## ubqln4 (Ubiquilin-4) in Danio rerio [Q4G000]

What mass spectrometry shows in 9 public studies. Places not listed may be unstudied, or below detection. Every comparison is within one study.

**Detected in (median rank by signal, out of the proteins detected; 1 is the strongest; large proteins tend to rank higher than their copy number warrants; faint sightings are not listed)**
  sperm  rank 970 of 4700 (1 study)
  endothelial cells  rank 730 of 2000 (1 study)
  atrium  rank 1400 of 5300 (1 study)
  testis  rank 700 of 1100 (1 study)
  PAC2 cells  rank 1700 of 6400 (1 study)
  ventricle  rank 1600 of 5000 (1 study)
  larval trunk  rank 1800 of 5700 (1 study)
  gastrointestinal tract  rank 980 of 1700 (1 study)
  liver  rank 1700 of 5200 (1 study)
  larva  rank 2100 of 6000 (1 study)

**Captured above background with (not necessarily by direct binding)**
  BONCAT (DBCO-agarose click) pull-downs from whole zebrafish larvae | AHA-labeled (4 mM, 48 h) vs unlabeled control | 6.2-fold (n=3)